Parathyroid hormone-related protein (PTHLH) in Homo sapiens

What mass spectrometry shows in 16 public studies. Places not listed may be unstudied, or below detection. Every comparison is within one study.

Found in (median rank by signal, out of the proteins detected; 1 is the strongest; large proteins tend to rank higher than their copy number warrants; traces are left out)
  breast milk; #52 of 270 (2 studies, 13 to 90)
  bronchial epithelial cells; #1500 of 3600 (2 studies, 470 to 2500)
  stem cell-derived islets; #1800 of 4700 (1 study)
  urothelial cells (Homo sapiens with BK polyomavirus); #3100 of 7500 (1 study)
  bronchial epithelial cells (Homo sapiens with Severe acute respiratory syndrome coronavirus 2); #2700 of 5400 (1 study)
  urothelial cells; #3300 of 7500 (1 study)
  bronchial epithelial cells (Homo sapiens with Severe acute respiratory syndrome-related coronavirus); #2900 of 5400 (1 study)
  HaCaT cells; #4000 of 6600 (3 studies, 1600 to 6500)
  N/TERT-1 keratinocytes; #4600 of 6900 (1 study)

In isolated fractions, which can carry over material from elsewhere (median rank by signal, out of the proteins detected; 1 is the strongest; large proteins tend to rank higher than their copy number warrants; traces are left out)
  HBEC34-KT cells, culture medium; #390 of 5000 (1 study)
  keratinocytes, culture medium; #390 of 1600 (1 study)
  pancreatic cancer cell lines, culture medium; #830 of 4100 (1 study)
  nasal epithelial cells, mucus; #1100 of 4000 (1 study)

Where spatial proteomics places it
  nucleus; NCI-H727 cells

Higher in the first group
  pro-fibrotic conditions (no bFGF, higher seeding density) vs control (bFGF) [decellularized extracellular matrix deposited by iPSC-derived cardiac fibroblasts]: 5.6-fold (n=3)